CstF50, Cleavage stimulation factor 50 kDa subunit, Drosophila melanogaster

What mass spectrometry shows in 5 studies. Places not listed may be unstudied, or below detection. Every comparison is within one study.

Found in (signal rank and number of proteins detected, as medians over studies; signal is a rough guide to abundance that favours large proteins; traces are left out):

S2R+ cells — no. 2000 of 4200 (1 study)
head — no. 3100 of 5800 (2 studies, 2900 to 3200)
larva — no. 2900 of 5000 (1 study)
prepupa — no. 3700 of 6900 (1 study)

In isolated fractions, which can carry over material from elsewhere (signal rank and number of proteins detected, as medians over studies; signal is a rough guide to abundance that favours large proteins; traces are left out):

embryo, nucleus — no. 420 of 3600 (1 study)